## Histone deacetylase 9 (HDAC9) in Homo sapiens

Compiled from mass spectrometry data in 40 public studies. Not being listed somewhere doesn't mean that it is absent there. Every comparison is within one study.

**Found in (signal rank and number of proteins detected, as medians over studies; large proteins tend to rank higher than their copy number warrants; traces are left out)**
hTERT RPE-1 cells	#200 of 1300 (1 study)
pancreatic duct-like organoids	#1800 of 3900 (1 study)
SW620 cells	#3400 of 7200 (1 study)
THP-1 cells	#3400 of 7100 (1 study)
AsPC-1 cells	#3400 of 6700 (1 study)
pancreatic stellate cells	#2800 of 4200 (1 study)
MAST109 cells	#4100 of 8700 (1 study)
WM239A cells	#3800 of 7200 (1 study)
THP-1 macrophages	#4000 of 7100 (1 study)
cancer cell lines	#4100 of 7300 (1 study)
Mast97 cells	#4500 of 8700 (1 study)
HAP1 cells	#4200 of 7600 (5 studies, 3300 to 5700)
MD55A3 cells	#4400 of 7700 (1 study)
OCI-Ly1 cells	#4500 of 7900 (1 study)
brain organoids (Homo sapiens with Oropouche virus)	#3700 of 5200 (1 study)
THP-1 macrophages (Homo sapiens with Vaccinia virus)	#4400 of 7200 (1 study)
SH-SY5Y cells	#5100 of 9000 (2 studies, 4600 to 5600)
MM.1S cells	#5100 of 8300 (1 study)
KCNR cells	#5500 of 8700 (1 study)
JJN-3 cells	#5400 of 8400 (1 study)

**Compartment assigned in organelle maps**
nucleus	NCI-H1975 cells, NCI-H2009 cells

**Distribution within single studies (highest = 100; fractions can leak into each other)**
HCC1569 cells 100, HCC1937 cells 64, HCC70 cells 52, BT-549 cells 40, down to MCF7 cells 22
SUM149PT cells 100, CAL-51 cells 82, HCC1143 cells 56, HCC1419 cells 48, down to MCF7 cells 33
697 cells 100, Kasumi-9 cells 89, P30-OHKUBO cells 76, LC4-1 cells 55, down to COG-LL-394h cells 8
AsPC-1 cells 100, Panc 10.05 cells 19, HPAC cells 17, MIA PaCa-2 cells 9, down to SW1990 cells 8
fractions of neural stem cells: nucleus 100, cytosol 40, whole 37

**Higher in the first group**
replicative senescence vs proliferative [human IMR90 lung fibroblasts]: quantified only in Senescent (n=4)
day 3 of neuronal differentiation vs undifferentiated iPSCs [human KOLF2.1J iPSCs differentiated into neurons in culture]: quantified only in day 3 (n=5)
doxycycline-induced CDS2 knockout vs DMSO vehicle [human OMM2.5 uveal melanoma cells expressing Cas9 with a doxycycline-inducible CDS2 sgRNA]: 1.7-fold (n=3)
triciribine (6 h) vs DMSO (6 h) [human P12-ICHIKAWA T-cell acute lymphoblastic leukemia cells]: 1.9-fold (n=4)
differentiated vs undifferentiated, wild type [human SH-SY5Y neuroblastoma cells]: 3.9-fold (n=3)
TBXT-inhibiting DARPin D4 vs control DARPin E3_5, both with IGFBP3 knockout [human UM-Chor1 chordoma cells expressing Cas9]: 1.7-fold (n=3)

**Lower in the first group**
serum starvation (0.01% FBS, 1 day) vs complete medium [proliferative early-passage human IMR90 lung fibroblasts]: quantified only in untreated (n=3)
day 5 vs day 3 of doxycycline-induced NGN3 differentiation [human NGN3-inducible iPSC-derived neurons (NGN3m line) differentiated in culture]: 2.1-fold (n=3)
IFNγ (250 U/ml, 48 h) vs untreated [human MD55A3 melanoma cells]: 9.3-fold (n=2)
WEHI-092 (6 h) vs DMSO [human MDA-MB-231 breast cancer cells]: 2.4-fold (n=5)
dexamethasone plus spironolactone 10 µM vs solvent control [human MM1.S multiple myeloma cells]: 3.8-fold (n=4)
differentiation for 10 days vs undifferentiated, wild type [human SH-SY5Y neuroblastoma cells]: 2.3-fold (n=3)
VZV infection (48 h) vs uninfected [human SK-N-BE2 neuroblastoma cells]: 1.8-fold (n=12)
VZV infection (22 h) vs uninfected [human SK-N-BE2 neuroblastoma cells]: 1.8-fold (n=4)
VZV infection (30 h) vs uninfected [human SK-N-BE2 neuroblastoma cells]: 2.1-fold (n=4)
MPP8 knockout vs non-targeting control [human SK-N-BE2 neuroblastoma cells expressing Cas9]: quantified only in NTC control (n=3)
MVA infection (12 h) vs mock-infected (12 h) [PMA-differentiated human THP-1 macrophages]: 1.8-fold (n=2)
MVA infection with cytosine arabinoside (12 h) vs mock-infected (12 h) [PMA-differentiated human THP-1 macrophages]: 1.7-fold (n=2)
heat-inactivated MVA (12 h) vs mock-infected (12 h) [PMA-differentiated human THP-1 macrophages]: 1.4-fold (n=2)

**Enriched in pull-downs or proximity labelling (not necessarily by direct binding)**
TurboID-HMGB2 pull-down vs nuclear-localized TurboID control [streptavidin pull-downs of biotinylated proteins from human A375 melanoma cells expressing TurboID-HMGB2 vs streptavidin pull-downs of biotinylated proteins from human A375 melanoma cells expressing nuclear-localized TurboID]: 3.3-fold (n=3)

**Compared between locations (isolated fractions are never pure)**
nucleus vs whole cell input [human neural stem cells]: 2.7-fold higher (n=4)
nucleus vs cytosol [human neural stem cells]: 2.5-fold higher (n=4)

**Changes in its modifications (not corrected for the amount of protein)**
S22 phosphorylation (Q9UKV0): 30 min anti-IgM stimulation vs unstimulated, both with DMSO solvent [human BL-2 Burkitt lymphoma cells]: 1.3-fold higher (n=2)
S22 phosphorylation (Q9UKV0): 10% serum (10 min) vs untreated [human cardiac myocytes (HCM) in culture]: 8.3-fold higher (n=4)
S22 phosphorylation (Q9UKV0): 10% serum (10 min) vs untreated [human MIA PaCa-2 cells]: 2.9-fold higher (n=4)
S22 phosphorylation (Q9UKV0): z-VAD-FMK added to carfilzomib vs carfilzomib alone [human MM.1S multiple myeloma cells]: 2.2-fold higher (n=3)
S22 phosphorylation (Q9UKV0): DYRK1A(WT)-SFB overexpression vs parental [human RPE-1 retinal pigment epithelial cells]: 3-fold lower (n=4)
S422 phosphorylation (Q9UKV0): 30 min anti-IgM stimulation vs unstimulated, both with DMSO solvent [human BL-2 Burkitt lymphoma cells]: 1.5-fold lower (n=2)
S451 phosphorylation (Q9UKV0): 10% serum (10 min) vs untreated [human HaCaT cells]: 46-fold higher (n=4)
S451 phosphorylation (Q9UKV0): 4 days vs 0 min of differentiation [human pluripotent stem cells differentiating into cerebral organoids]: 1.9-fold higher (n=4)
S451 phosphorylation (Q9UKV0): 8 days vs 0 min of differentiation [human pluripotent stem cells differentiating into cerebral organoids]: 1.5-fold higher (n=4)
S611 phosphorylation (Q9UKV0): 10% serum (10 min) vs untreated [human cardiac myocytes (HCM) in culture]: 9.5-fold higher (n=4)